**Mesocricetus auratus Stoml2 Stomatin-like protein 2 mitochondrial isoform X1 [A0A1U7R3T7]**

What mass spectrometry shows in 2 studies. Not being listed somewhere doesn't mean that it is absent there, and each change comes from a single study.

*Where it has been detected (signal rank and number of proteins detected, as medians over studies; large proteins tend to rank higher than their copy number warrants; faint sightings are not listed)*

* inferior colliculus: #1000 of 5000 (1 study)
* BHK-21 cells: #1500 of 7000 (1 study)

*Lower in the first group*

* hamster BHK-21 fibroblast cells; 4 °C cold exposure vs 37 °C: 1.5× (n=4)